**Maoa, Amine oxidase [flavin-containing] A, Rattus norvegicus**

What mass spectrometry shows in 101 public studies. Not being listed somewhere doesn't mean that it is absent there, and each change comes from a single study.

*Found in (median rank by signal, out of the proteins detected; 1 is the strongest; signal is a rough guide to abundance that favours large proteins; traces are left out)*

  left ventricle — #190 of 5400 (1 study)
  heart left ventricle — #180 of 3000 (6 studies, 120 to 440)
  cultured neuronal cells — #320 of 6300 (1 study)
  right ventricle — #230 of 3200 (2 studies, 140 to 310)
  PC12 cells — #250 of 3600 (1 study)
  neurointermediate lobe of pituitary — #360 of 7400 (2 studies, 350 to 380)
  right atrium — #320 of 5700 (1 study)
  biotube graft — #170 of 1600 (1 study)
  heart — #240 of 2100 (13 studies, middle half 160 to 290)
  lateral septum — #330 of 3800 (1 study)
  cardiomyocyte-neuron co-culture — #280 of 2500 (1 study)
  left atrium — #420 of 5600 (1 study)
  medial amygdala — #470 of 4500 (1 study)
  submandibular gland — #490 of 4700 (1 study)
  Sertoli cells — #490 of 4400 (1 study)
  cerebellum molecular layer — #530 of 5100 (1 study)
  oligodendrocyte precursor cells — #450 of 3400 (1 study)
  trigeminal ganglion — #540 of 4800 (1 study)
  nucleus accumbens — #610 of 5900 (2 studies, 530 to 680)
  glomerulus — #630 of 6200 (1 study)
  atrial cardiomyocytes — #550 of 4400 (1 study)
  R28 cells — #550 of 4200 (1 study)
  liver — #450 of 2800 (13 studies, middle half 310 to 530)
  hippocampus — #560 of 4200 (10 studies, middle half 480 to 690)
  liver microtissues — #280 of 880 (1 study)
  cerebellar white matter — #670 of 4900 (1 study)
  lung — #690 of 5100 (3 studies, 620 to 1700)
  kidney tubules — #760 of 5900 (1 study)
  brain — #570 of 3100 (8 studies, middle half 490 to 660)
  neocortex — #590 of 3300 (1 study)
  spinal cord — #790 of 5500 (4 studies, 470 to 2100)
  INS-1E cells — #1100 of 10000 (1 study)
  cardiac fibroblasts — #630 of 2800 (1 study)
  medial prefrontal cortex — #840 of 4500 (1 study)
  primary hepatocytes — #600 of 2200 (1 study)
  frontal cortex — #990 of 5800 (2 studies, 660 to 1300)
  cochlea — #590 of 2000 (1 study)
  colon — #570 of 1800 (1 study)
  cardiomyocytes — #840 of 3500 (4 studies, 440 to 1900)
  prostate — #900 of 3900 (1 study)
  primitive heart tube — #1200 of 7100 (1 study)
  heart primordium — #1400 of 7200 (1 study)
  kidney — #1100 of 4000 (6 studies, 800 to 2100)
  ovary — #860 of 2400 (1 study)
  cerebral cortex — #1200 of 3900 (1 study)
  spinal dorsal horn — #760 of 1700 (1 study)
  cortical neurons — #1100 of 3300 (2 studies, 940 to 1200)
  heart ventricle — #930 of 2100 (1 study)
  bone marrow mesenchymal stromal cells — #1800 of 7300 (1 study)
  muscle — #850 of 1400 (1 study)
  NR8383 cells — #1900 of 6000 (1 study)
  testis — #1300 of 3000 (4 studies, 1100 to 3000)
  astrocytes — #1500 of 3700 (1 study)
  spermatocytes — #1700 of 4300 (1 study)
  spleen — #1400 of 2600 (1 study)
  spermatids — #1900 of 4200 (1 study)
  skeletal muscle — #1500 of 2600 (2 studies, 850 to 2100)
  RCS cells — #2200 of 3400 (1 study)

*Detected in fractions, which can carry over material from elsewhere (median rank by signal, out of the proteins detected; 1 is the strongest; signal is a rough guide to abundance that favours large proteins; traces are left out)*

  hippocampus, synaptosomes — #130 of 2100 (1 study)
  L6 myoblasts, membranes — #240 of 6200 (1 study)
  heart, mitochondria — #87 of 790 (1 study)
  right ventricle, mitochondria — #200 of 2500 (1 study)
  INS-1E cells, membranes — #450 of 9300 (1 study)
  prefrontal cortex, synaptosomes — #200 of 1800 (1 study)
  frontal cortex, synaptosomes — #430 of 6700 (1 study)
  hippocampus, synaptoneurosomes — #350 of 3800 (1 study)
  striatum, membranes — #340 of 2400 (1 study)
  cultured neurons, membranes — #430 of 2300 (1 study)
  INS-1E cells, nucleus — #1000 of 9300 (1 study)
  liver, microsomes — #870 of 5400 (1 study)

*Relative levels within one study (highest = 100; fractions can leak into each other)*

  heart 100, liver 45, brain 39, lung 15, down to spleen 4
  lung 100, kidney 82, skeletal muscle 67, testis 46
  brain 100, liver 95, kidney 38, testis 30
  fractions of INS-1E cells: membranes 100, nucleus 55, whole 36, cytoplasm 2

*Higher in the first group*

  15 days vs day of myocardial infarction, untreated — heart tissue of rats — 4.3-fold (n=3)
  supravalvar aortic stenosis vs sham control, both sedentary — left ventricle myocardium of adult Wistar rats — 2.8-fold (n=10)
  Rbm20 knockout vs wild type — ventricular heart tissue of 3-week-old rats — 2.9-fold (n=8)

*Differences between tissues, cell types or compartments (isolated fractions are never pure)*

  synaptic vesicle fraction vs synaptosome fraction — Rattus norvegicus brain — 28-fold lower (n=3)
  cardiac fibroblasts vs cardiomyocytes — Rattus norvegicus — 1.8-fold higher (n=3)
  cytoplasm vs total lysate — Rattus norvegicus INS-1E cells — 34-fold lower (n=3)
  membrane fraction vs total lysate — Rattus norvegicus INS-1E cells — 2.2-fold higher (n=3)
  kidney vs liver — Rattus norvegicus — 2.6-fold lower (n=3)
  left atrium vs left ventricle — heart tissue of rats — 3.9-fold lower (n=3)
  skeletal muscle vs liver, both fresh frozen — Rattus norvegicus — 4-fold lower (n=4)
  skeletal muscle vs heart — Rattus norvegicus — 8.5-fold lower (n=8, technical repeats)
  testis vs liver, both fresh frozen — Rattus norvegicus — 5.5-fold lower (n=4)
  testis vs kidney — Rattus norvegicus — 1.7-fold lower (n=4)
  testis vs liver — Rattus norvegicus — 3.1-fold lower (n=3)